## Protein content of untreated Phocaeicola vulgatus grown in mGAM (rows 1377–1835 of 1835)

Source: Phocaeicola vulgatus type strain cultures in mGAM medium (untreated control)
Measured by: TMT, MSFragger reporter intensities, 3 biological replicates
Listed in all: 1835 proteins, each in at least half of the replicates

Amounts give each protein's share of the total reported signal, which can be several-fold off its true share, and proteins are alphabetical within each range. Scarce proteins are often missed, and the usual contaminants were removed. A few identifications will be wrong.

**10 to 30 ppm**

| gene | protein name |
| --- | --- |
| bioC | Malonyl-[acyl-carrier protein] O-methyltransferase |
| BVU_0007 | Glycosyltransferase family 2 |
| BVU_0026 | Putative outer membrane protein, probably involved in nutrient binding |
| BVU_0051 | Outer membrane protein beta-barrel domain-containing protein |
| BVU_0059 | Putative outer membrane protein TolC |
| BVU_0076 | DUF4924 family protein |
| BVU_0079 | Two-component system sensor histidine kinase/response regulator, hybrid |
| BVU_0088 | Carbon starvation protein A |
| BVU_0089 | Glycosyl hydrolase-like 10 domain-containing protein |
| BVU_0096 | Phosphohydrolase |
| BVU_0107 | Putative outer membrane protein, probably involved in nutrient binding |
| BVU_0110 | Putative thiol:disulfide interchange protein DsbE |
| BVU_0113 | TonB family protein |
| BVU_0123 | Rpn family recombination-promoting nuclease/putative transposase |
| BVU_0133 | Glycoside hydrolase family 97 |
| BVU_0145 | Glycoside hydrolase family 3, candidate beta-glycosidase |
| BVU_0160 | Carbohydrate esterase family 12 protein |
| BVU_0166 | Putative outer membrane protein, probably involved in nutrient binding |
| BVU_0192 | ABC transporter ATP-binding protein |
| BVU_0198 | Uncharacterized protein |
| BVU_0203 | ThiF family protein, putative dinucleotide-utilizing enzyme involved in molybdopterin and thiamine biosynthesis |
| BVU_0239 | Putative outer membrane efflux protein |
| BVU_0261 | ABC-2 type transporter transmembrane domain-containing protein |
| BVU_0271 | Exodeoxyribonuclease 7 large subunit |
| BVU_0316 | Putative membrane transport protein |
| BVU_0350 | Putative GTP-binding protein, putative GTPase |
| BVU_0372 | Transcriptional regulator |
| BVU_0378 | Putative zinc protease |
| BVU_0392 | Glycoside hydrolase family 20 |
| BVU_0404 | Transcriptional regulator |
| BVU_0419 | Putative Na+/sulfate symporter |
| BVU_0431 | Putative site-specific recombinase |
| BVU_0475 | Biopolymer transporter ExbD |
| BVU_0490 | DUF4986 domain-containing protein |
| BVU_0520 | Phosphatidylglycerol lysyltransferase C-terminal domain-containing protein |
| BVU_0525 | UDP-2,3-diacylglucosamine hydrolase |
| BVU_0538 | Putative sulfatase |
| BVU_0546 | Pseudouridine synthase |
| BVU_0550 | Rhodanese domain-containing protein |
| BVU_0554 | Cof-type HAD-IIB family hydrolase |
| BVU_0577 | Putative ferredoxin-type protein |
| BVU_0585 | Putative outer membrane protein, probably involved in nutrient binding |
| BVU_0593 | GNAT family N-acetyltransferase |
| BVU_0604 | Transcriptional regulator |
| BVU_0608 | Outer membrane protein beta-barrel domain-containing protein |
| BVU_0692 | Putative UDP-N-acetylglucosamine 2-epimerase |
| BVU_0696 | Putative glycosyltransferase |
| BVU_0722 | Putative ATPase |
| BVU_0734 | Putative anti-sigma factor |
| BVU_0736 | Alpha-galactosidase |
| BVU_0756 | ATP-binding protein |
| BVU_0763 | Putative outer membrane protein, probably involved in nutrient binding |
| BVU_0829 | Acetyltransferase |
| BVU_0839 | Two-component system sensor histidine kinase/response regulator, hybrid |
| BVU_0851 | Putative TonB-linked outer membrane receptor |
| BVU_0873 | ABC3 transporter permease protein domain-containing protein |
| BVU_0875 | O-methyltransferase |
| BVU_0887 | Octopine dehydrogenase |
| BVU_0888 | Putative cholinephosphotransferase |
| BVU_1000 | Putative arylsulfatase |
| BVU_1010 | Histidine ammonia-lyase |
| BVU_1017 | Putative thioesterase |
| BVU_1046 | Glycoside hydrolase family 29 |
| BVU_1056 | RNA polymerase ECF-type sigma factor |
| BVU_1058 | Putative outer membrane protein, probably involved in nutrient binding |
| BVU_1078 | Putative dolichyl-phosphate-mannose-protein mannosyltransferase family protein |
| BVU_1080 | Ribonuclease H |
| BVU_1083 | Putative outer membrane protein, probably involved in nutrient binding |
| BVU_1109 | Dihydrolipoyl dehydrogenase |
| BVU_1114 | AAA-ATPase-like domain-containing protein |
| BVU_1122 | Glycoside hydrolase family 127 protein |
| BVU_1157 | Putative outer membrane protein, probably involved in nutrient binding |
| BVU_1162 | Glycoside hydrolase family 3, candidate beta-glycosidase |
| BVU_1174 | 2-amino-4-hydroxy-6-hydroxymethyldihydropteridine diphosphokinase |
| BVU_1178 | Tetratricopeptide repeat protein |
| BVU_1182 | Endonuclease/exonuclease/phosphatase domain-containing protein |
| BVU_1270 | Cytokinin riboside 5'-monophosphate phosphoribohydrolase |
| BVU_1291 | Putative integral membrane protein |
| BVU_1314 | Putative two-component system sensor histidine kinase |
| BVU_1370 | Uncharacterized protein |
| BVU_1377 | Phosphate-selective porin O and P |
| BVU_1383 | Regulatory protein SusR |
| BVU_1398 | Rod shape-determining protein rodA |
| BVU_1408 | dGTP triphosphohydrolase |
| BVU_1421 | Formate C-acetyltransferase |
| BVU_1443 | Uncharacterized protein |
| BVU_1447 | PD-(D/E)XK nuclease superfamily protein |
| BVU_1458 | Fe-S oxidoreductase family 2 |
| BVU_1472 | Histidinol phosphatase and related hydrolase of the PHP family |
| BVU_1494 | DUF1579 domain-containing protein |
| BVU_1517 | NYN domain-containing protein |
| BVU_1531 | Polysaccharide export protein, BexD/CtrA/VexA family |
| BVU_1605 | Nitroreductase |
| BVU_1607 | Glycerate kinase family protein |
| BVU_1630 | Zeta toxin domain-containing protein |
| BVU_1641 | Putative phosphoesterase |
| BVU_1668 | Phenylacetate-coenzyme A ligase |
| BVU_1672 | Transcriptional regulator |
| BVU_1677 | DUF3332 domain-containing protein |
| BVU_1686 | Putative metalloendopeptidase |
| BVU_1745 | Glycoside hydrolase family 29 |
| BVU_1776 | HU domain-containing protein |
| BVU_1792 | Inverse autotransporter beta-domain domain-containing protein |
| BVU_1816 | Two-component system sensor histidine kinase/response regulator, hybrid |
| BVU_1825 | Penicillin-binding protein 2 |
| BVU_1863 | Multidrug efflux membrane fusion protein |
| BVU_1875 | Tail specific protease domain-containing protein |
| BVU_1905 | DUF3822 family protein |
| BVU_1909 | Putative peptidase |
| BVU_1931 | Alpha-2-macroglobulin domain-containing protein |
| BVU_1932 | Lipoprotein |
| BVU_1949 | Dihydrofolate reductase |
| BVU_1954 | tRNA and rRNA cytosine-C5-methylase |
| BVU_1958 | Putative helicase |
| BVU_1962 | N-acetyltransferase domain-containing protein |
| BVU_1965 | Putative NADH:flavin oxidoreductase |
| BVU_1984 | DUF4861 domain-containing protein |
| BVU_1992 | Radical SAM core domain-containing protein |
| BVU_2007 | 2-isopropylmalate synthase |
| BVU_2011 | Uncharacterized protein |
| BVU_2053 | Iron(III) ABC transporter ATP-binding protein |
| BVU_2070 | ATP-dependent DNA helicase RecQ |
| BVU_2082 | 6-carboxy-5,6,7,8-tetrahydropterin synthase |
| BVU_2088 | Schlafen AlbA-2 domain-containing protein |
| BVU_2089 | Two-component system sensor histidine kinase/response regulator, hybrid |
| BVU_2154 | Two-component system sensor histidine kinase/response regulator, hybrid |
| BVU_2167 | Putative outer membrane protein, probably involved in nutrient binding |
| BVU_2172 | Gylcosyl hydrolase 115 C-terminal domain-containing protein |
| BVU_2174 | Putative oxidoreductase |
| BVU_2199 | Thiol-disulfide isomerase and thioredoxin |
| BVU_2208 | Carboxymuconolactone decarboxylase-like domain-containing protein |
| BVU_2235 | DUF3352 domain-containing protein |
| BVU_2238 | DUF4348 domain-containing protein |
| BVU_2250 | Putative septum formation initiator-related protein |
| BVU_2274 | Indolepyruvate oxidoreductase subunit IorB |
| BVU_2275 | Putative aspartate aminotransferase |
| BVU_2276 | Phenylacetate-coenzyme A ligase |
| BVU_2324 | Aldose 1-epimerase |
| BVU_2342 | Peptidoglycan hydrolase |
| BVU_2348 | Putative ABC transporter permease component |
| BVU_2349 | ABC transporter permease |
| BVU_2357 | Glycoside hydrolase family 23 |
| BVU_2360 | Thioesterase domain-containing protein |
| BVU_2383 | Haloacid dehalogenase-like hydrolase |
| BVU_2416 | Putative muconate cycloisomerase |
| BVU_2419 | isochorismate synthase |
| BVU_2435 | Porin subfamily protein |
| BVU_2459 | Lipoprotein |
| BVU_2469 | Tyrosine type site-specific recombinase |
| BVU_2509 | Lipoprotein |
| BVU_2539 | TPM domain-containing protein |
| BVU_2557 | Acyl-ACP thioesterase |
| BVU_2559 | TonB C-terminal domain-containing protein |
| BVU_2569 | Tetratricopeptide repeat protein |
| BVU_2575 | NTP pyrophosphohydrolase MazG putative catalytic core domain-containing protein |
| BVU_2579 | Uncharacterized protein |
| BVU_2583 | Cold shock protein, putative DNA-binding protein |
| BVU_2587 | ATPase |
| BVU_2588 | Two-component system response regulator |
| BVU_2593 | DUF4251 domain-containing protein |
| BVU_2613 | Exodeoxyribonuclease |
| BVU_2615 | Pirin family protein |
| BVU_2625 | Deoxycytidylate deaminase |
| BVU_2674 | Putative EPS related membrane protein |
| BVU_2686 | Uncharacterized protein |
| BVU_2708 | TonB-dependent receptor |
| BVU_2719 | Putative long-chain-fatty-acid--CoA ligase |
| BVU_2730 | Six-hairpin glycosidase |
| BVU_2740 | Clostripain-related protein |
| BVU_2743 | Putative Na+/H+ exchanger |
| BVU_2772 | Porin |
| BVU_2780 | 8-amino-7-oxononanoate synthase |
| BVU_2799 | Cytochrome D ubiquinol oxidase subunit I |
| BVU_2887 | Ferrous iron transport protein B |
| BVU_2903 | NADH pyrophosphatase |
| BVU_2917 | Polysaccharide lyase family 1 |
| BVU_2938 | DUF3805 domain-containing protein |
| BVU_2954 | Glycosyltransferase family 2 |
| BVU_2974 | UPF0301 protein BVU_2974 |
| BVU_2992 | Putative aminopeptidase |
| BVU_3002 | Putative methyltransferase |
| BVU_3003 | ATPase |
| BVU_3010 | DNA helicase |
| BVU_3023 | Cation-transporting ATPase |
| BVU_3044 | Outer membrane protein beta-barrel domain-containing protein |
| BVU_3054 | Transcriptional regulator |
| BVU_3062 | DUF4296 domain-containing protein |
| BVU_3064 | Putative tRNA/rRNA methyltransferase |
| BVU_3083 | Precorrin-3B C17-methyltransferase |
| BVU_3084 | Flavoredoxin, putative |
| BVU_3095 | TonB-dependent outer membrane receptor |
| BVU_3101 | Putative membrane protein |
| BVU_3121 | DUF262 domain-containing protein |
| BVU_3155 | Putative lipoprotein |
| BVU_3169 | Putative ABC transporter ATP-binding protein |
| BVU_3217 | Flavodoxin |
| BVU_3251 | histidine kinase |
| BVU_3254 | Putative Nudix/MutT family protein |
| BVU_3268 | Macro domain-containing protein |
| BVU_3270 | Glycine betaine transport ATP-binding protein |
| BVU_3301 | Putative patatin-like phospholipase |
| BVU_3312 | DNA polymerase III delta N-terminal domain-containing protein |
| BVU_3321 | Transmembrane protein |
| BVU_3346 | Pyruvate carboxylase subunit B |
| BVU_3390 | Putative DNA primase |
| BVU_3412 | Type I restriction-modification system S subunit |
| BVU_3414 | EVE domain-containing protein |
| BVU_3435 | Lipoprotein |
| BVU_3436 | ABC transporter, permease protein |
| BVU_3439 | Peptidyl-dipeptidase |
| BVU_3458 | HTH cro/C1-type domain-containing protein |
| BVU_3463 | Putative two-component system sensor histidine kinase |
| BVU_3483 | ATPase involved in chromosome partitioning |
| BVU_3589 | Putative Xaa-Pro dipeptidase |
| BVU_3611 | Ribosomal RNA small subunit methyltransferase E |
| BVU_3624 | 3'-5' exonuclease domain-containing protein |
| BVU_3627 | Outer membrane lipoprotein carrier protein LolA |
| BVU_3647 | NfeD-like C-terminal domain-containing protein |
| BVU_3662 | TIR domain-containing protein |
| BVU_3688 | Type I restriction enzyme endonuclease subunit |
| BVU_3743 | Schlafen AlbA-2 domain-containing protein |
| BVU_3752 | Uncharacterized protein |
| BVU_3769 | Putative rRNA methylase |
| BVU_3777 | Arsenate reductase |
| BVU_3779 | Ribosomal large subunit pseudouridine synthase A |
| BVU_3806 | Peptidase M23 domain-containing protein |
| BVU_3810 | DUF4142 domain-containing protein |
| BVU_3835 | Sialic acid-specific 9-O-acetylesterase |
| BVU_3864 | ABC transporter permease protein |
| BVU_3866 | Fucose isomerase |
| BVU_3872 | DUF3943 domain-containing protein |
| BVU_3918 | DNA primase/helicase |
| BVU_3926 | Putative glycosyltransferase |
| BVU_3957 | Putative glycosyltransferase |
| BVU_3987 | UDP-glucuronate decarboxylase |
| BVU_3988 | Phosphomethylpyrimidine kinase |
| BVU_3995 | Small heat shock protein |
| BVU_4030 | CDP-glucose 4,6-dehydratase |
| BVU_4036 | Putative 4-hydroxy-2-ketovalerate aldolase |
| BVU_4037 | Putative CMP-KDO synthetase |
| BVU_4045 | Predicted nucleoside-diphosphate sugar epimerase |
| BVU_4056 | 4Fe-4S ferredoxin-type domain-containing protein |
| BVU_4078 | Periplasmic linker protein, putative multidrug resistance protein |
| BVU_4079 | Transcriptional regulator |
| BVU_4095 | Two-component system response regulator |
| BVU_4099 | Putative transmembrane CorC/HlyC family transporter associated protein |
| BVU_4110 | Putative beta-phosphoglucomutase |
| BVU_4137 | Cyclically-permuted mutarotase family protein |
| BVU_4150 | HD domain-containing protein |
| BVU_4151 | DUF1343 domain-containing protein |
| BVU_4161 | Type I restriction enzyme EcoAI specificity protein |
| BVU_4164 | type I site-specific deoxyribonuclease |
| cbiA | Cobyrinate a,c-diamide synthase |
| coaD | Phosphopantetheine adenylyltransferase |
| coaX | Type III pantothenate kinase |
| cobB | NAD-dependent protein deacylase |
| gpmA | 2,3-bisphosphoglycerate-dependent phosphoglycerate mutase |
| hisB | Histidine biosynthesis bifunctional protein HisB |
| mnmA1 | tRNA-specific 2-thiouridylase MnmA 1 |
| mraY | Phospho-N-acetylmuramoyl-pentapeptide-transferase |
| mscL | Large-conductance mechanosensitive channel |
| msrA | Peptide methionine sulfoxide reductase MsrA |
| mtgA | Biosynthetic peptidoglycan transglycosylase |
| murQ | N-acetylmuramic acid 6-phosphate etherase |
| nadX | L-aspartate dehydrogenase |
| nfo | Probable endonuclease 4 |
| nqrE | Na(+)-translocating NADH-quinone reductase subunit E |
| panD | Aspartate 1-decarboxylase |
| pgl | 6-phosphogluconolactonase |
| priA | Primosomal protein N' |
| prmC | Release factor glutamine methyltransferase |
| purN | Phosphoribosylglycinamide formyltransferase |
| recR | Recombination protein RecR |
| rex | Redox-sensing transcriptional repressor Rex |
| ribH | 6,7-dimethyl-8-ribityllumazine synthase |
| rsfS | Ribosomal silencing factor RsfS |
| sbcD | Nuclease SbcCD subunit D |
| tal | Probable transaldolase |
| trmD | tRNA (guanine-N(1)-)-methyltransferase |
| trpA | Tryptophan synthase alpha chain |
| truB | tRNA pseudouridine synthase B |

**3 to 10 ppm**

| gene name | description |
| --- | --- |
| aroK | Shikimate kinase |
| buk | Probable butyrate kinase |
| BVU_0047 | DUF4827 domain-containing protein |
| BVU_0106 | Putative outer membrane protein, probably involved in nutrient binding |
| BVU_0162 | Glycoside hydrolase family 2, candidate beta-glycosidase |
| BVU_0168 | Tyrosine type site-specific recombinase |
| BVU_0194 | Putative ABC transporter ATP-binding protein |
| BVU_0209 | DUF3316 domain-containing protein |
| BVU_0217 | Glycoside hydrolase family 29 |
| BVU_0304 | Putative outer membrane protein, probably involved in nutrient binding |
| BVU_0320 | DUF4251 domain-containing protein |
| BVU_0334 | glutamate formimidoyltransferase |
| BVU_0341 | Carbonic anhydrase |
| BVU_0423 | Uncharacterized protein |
| BVU_0494 | Two-component system response regulator |
| BVU_0495 | Glycoside hydrolase family 35, candidate beta-glycosidase |
| BVU_0509 | Glycoside hydrolase family 43 |
| BVU_0531 | Transcriptional regulator |
| BVU_0533 | Acid phosphatase |
| BVU_0534 | Uncharacterized protein |
| BVU_0570 | AAA+ ATPase domain-containing protein |
| BVU_0595 | Rhamnulose kinase/L-fuculose kinase |
| BVU_0603 | Two-component system sensor histidine kinase/response regulator, hybrid |
| BVU_0605 | Glycoside hydrolase family 23 |
| BVU_0735 | RNA polymerase ECF-type sigma factor |
| BVU_0739 | Putative outer membrane protein, probably involved in nutrient binding |
| BVU_0771 | Putative oxidoreductase |
| BVU_0832 | Two-component system response regulator |
| BVU_0849 | PepSY domain-containing protein |
| BVU_0862 | Regulatory protein RecX |
| BVU_0890 | Glycosyl transferase family 1 domain-containing protein |
| BVU_0948 | DUF1735 domain-containing protein |
| BVU_0952 | CopG family transcriptional regulator |
| BVU_0962 | DUF4116 domain-containing protein |
| BVU_0990 | Putative gluconate kinase |
| BVU_1032 | Putative choloylglycine hydrolase |
| BVU_1064 | Glycosyltransferase family 2 protein |
| BVU_1090 | Cation efflux system protein |
| BVU_1092 | serine O-acetyltransferase |
| BVU_1128 | Putative outer membrane protein, probably involved in nutrient binding |
| BVU_1169 | Cell division protein FtsX |
| BVU_1243 | Fimbrillin family protein |
| BVU_1249 | tRNA-dihydrouridine synthase |
| BVU_1300 | Riboflavin biosynthesis protein |
| BVU_1312 | THUMP-like domain-containing protein |
| BVU_1332 | Putative mutT family protein |
| BVU_1342 | YgjP-like metallopeptidase domain-containing protein |
| BVU_1418 | PAP2 family protein |
| BVU_1449 | DUF1016 domain-containing protein |
| BVU_1473 | Phosphotyrosine protein phosphatase I domain-containing protein |
| BVU_1486 | CYTH domain-containing protein |
| BVU_1487 | Putative TonB-dependent receptor |
| BVU_1636 | Putative translation initiation factor SUI1 |
| BVU_1684 | Purine nucleoside phosphorylase |
| BVU_1716 | DUF4468 domain-containing protein |
| BVU_1729 | Glycosyltransferase family 14 |
| BVU_1752 | Putative NADH dehydrogenase chain L |
| BVU_1798 | Pectinesterase |
| BVU_1862 | Putative outer membrane protein TolC |
| BVU_1864 | Putative membrane fusion protein |
| BVU_1890 | tRNA threonylcarbamoyladenosine biosynthesis protein TsaE |
| BVU_1891 | Zinc ABC transporter permease |
| BVU_1892 | Phospholipase |
| BVU_1896 | Putative ADP-ribosylglycohydrolase |
| BVU_1907 | Putative ATP-dependent exodeoxyribonuclease |
| BVU_1910 | Transcriptional regulator |
| BVU_1924 | Magnesium transporter MgtE |
| BVU_1969 | Putative ABC transporter ATP-binding protein |
| BVU_1987 | Gliding motility lipoprotein GldB |
| BVU_2037 | TolC family protein |
| BVU_2090 | N-acetyltransferase domain-containing protein |
| BVU_2226 | Two-component system sensor histidine kinase/response regulator, hybrid |
| BVU_2240 | Metal-dependent hydrolase |
| BVU_2264 | Aminotransferase |
| BVU_2266 | DUF4595 domain-containing protein |
| BVU_2272 | Putative amidohydrolase |
| BVU_2352 | ABC transporter permease |
| BVU_2353 | Putative outer membrane protein OprM |
| BVU_2371 | Uncharacterized protein |
| BVU_2380 | Uncharacterized protein |
| BVU_2428 | Putative outer membrane protein, probably involved in nutrient binding |
| BVU_2458 | Bacterial lipoprotein (DUF940) |
| BVU_2468 | Uncharacterized protein |
| BVU_2479 | DUF304 domain-containing protein |
| BVU_2496 | DUF2520 domain-containing protein |
| BVU_2516 | DUF4375 domain-containing protein |
| BVU_2535 | Putative NADH dehydrogenase/NAD(P)H nitroreductase |
| BVU_2562 | LPS export ABC transporter periplasmic protein LptC |
| BVU_2710 | O-acetylhomoserine (Thiol)-lyase |
| BVU_2713 | Putative two-component system sensor histidine kinase |
| BVU_2874 | Hemerythrin-like domain-containing protein |
| BVU_2915 | Polysaccharide lyase family 1, candidate pectate lyase |
| BVU_2935 | DUF3857 domain-containing protein |
| BVU_2973 | Putative acetyltransferase |
| BVU_3004 | VWFA domain-containing protein |
| BVU_3013 | DUF4194 domain-containing protein |
| BVU_3014 | Uncharacterized protein |
| BVU_3063 | Uncharacterized protein |
| BVU_3072 | Putative transcriptional regulator, putative two-component response regulator |
| BVU_3076 | Putative precorrin-2 C20-methyltransferase |
| BVU_3090 | 1-deoxy-D-xylulose-5-phosphate synthase |
| BVU_3131 | Lipoprotein |
| BVU_3161 | YjgP/YjgQ family permease |
| BVU_3176 | Putative two-component system response regulator |
| BVU_3190 | Transmembrane protein |
| BVU_3221 | Methylated-DNA--protein-cysteine methyltransferase |
| BVU_3314 | Type I restriction enzyme R protein N-terminal domain-containing protein |
| BVU_3388 | DUF3945 domain-containing protein |
| BVU_3393 | Putative DNA topoisomerase I |
| BVU_3406 | Putative DNA processing enzyme DprA |
| BVU_3427 | HNH nuclease domain-containing protein |
| BVU_3433 | HTH cro/C1-type domain-containing protein |
| BVU_3434 | Glutamine amidotransferase, class II/dipeptidase |
| BVU_3470 | TSCPD domain-containing protein |
| BVU_3484 | Fimbrillin family protein |
| BVU_3516 | Fructose-bisphosphate aldolase class I |
| BVU_3527 | Two-component system response regulator |
| BVU_3633 | HPr(Ser) phosphatase |
| BVU_3744 | Putative ATP-dependent helicase |
| BVU_3855 | Putative ATP-binding protein involved in cell division |
| BVU_3891 | SoxR reducing system RseC family protein |
| BVU_3927 | Glycosyltransferase family 4 |
| BVU_3943 | Putative alkaline phosphatase |
| BVU_3976 | Glycosyltransferase family 4 |
| BVU_4035 | Putative inositol monophosphatase CysQ |
| BVU_4062 | Putative pre-16S rRNA nuclease |
| BVU_4081 | Putative outer membrane protein |
| BVU_4101 | Adenine DNA glycosylase |
| BVU_4163 | site-specific DNA-methyltransferase (adenine-specific) |
| cbiD | Cobalt-precorrin-5B C(1)-methyltransferase |
| dacA | Diadenylate cyclase |
| glsA | Glutaminase |
| hisC | Histidinol-phosphate aminotransferase |
| prmA | Ribosomal protein L11 methyltransferase |
| purU | Formyltetrahydrofolate deformylase |
| recF | DNA replication and repair protein RecF |
| ruvC | Crossover junction endodeoxyribonuclease RuvC |
| uvrC | UvrABC system protein C |

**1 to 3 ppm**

| gene | protein name |
| --- | --- |
| BVU_0126 | Putative outer membrane protein, probably involved in nutrient binding |
| BVU_0172 | Putative outer membrane protein, probably involved in nutrient binding |
| BVU_0252 | N-acetyltransferase |
| BVU_0282 | Outer membrane protein beta-barrel domain-containing protein |
| BVU_0362 | DUF5060 domain-containing protein |
| BVU_0496 | Glycoside hydrolase family 51 |
| BVU_0841 | Putative outer membrane protein, probably involved in nutrient binding |
| BVU_1030 | Putative exporter |
| BVU_1198 | Uncharacterized protein |
| BVU_1508 | Probable helicase |
| BVU_1747 | Glycoside hydrolase family 28, candidate polygalacturonase |
| BVU_1979 | Putative outer membrane protein, probably involved in nutrient binding |
| BVU_2079 | Cell division protein ZapA |
| BVU_2157 | Putative outer membrane protein, probably involved in nutrient binding |
| BVU_2422 | Pyridine nucleotide-disulphide oxidoreductase |
| BVU_2438 | MarR family transcriptional regulator |
| BVU_2481 | Cyclic nucleotide-binding domain-containing protein |
| BVU_2729 | KamA family protein |
| BVU_2731 | alpha-L-rhamnosidase |
| BVU_2950 | Glycosyltransferase family 2 |
| BVU_3371 | TraG P-loop domain-containing protein |
| BVU_3604 | Putative proline dehydrogenase/delta-1-pyrroline-5-carboxylate dehydraogenase |
| BVU_3612 | BFN domain-containing protein |
| BVU_3758 | Conserved hypothetical capsule biosynthesis enzyme-like protein |
| BVU_3860 | Glycosyltransferase family 2 |
| dinB | DNA polymerase IV |
| dnaA | Chromosomal replication initiator protein DnaA |
| hutU | Urocanate hydratase |

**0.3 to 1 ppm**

| gene | name |
| --- | --- |
| BVU_0132 | Glycoside hydrolase family 92 |
| BVU_0949 | Peptidase M60 domain-containing protein |
| BVU_1620 | Tetratricopeptide repeat family protein |
| BVU_1903 | Cardiolipin synthase |
| BVU_2355 | histidine kinase |
| BVU_2548 | Radical SAM core domain-containing protein |
| BVU_2725 | Putative two-component histidine sensor kinase |
| BVU_2922 | Putative outer membrane protein, probably involved in nutrient binding |
| BVU_3833 | Two-component system sensor histidine kinase/response regulator, hybrid |
| BVU_3959 | Transmembrane protein |
| clpS | ATP-dependent Clp protease adapter protein ClpS |
| rnhB | Ribonuclease HII |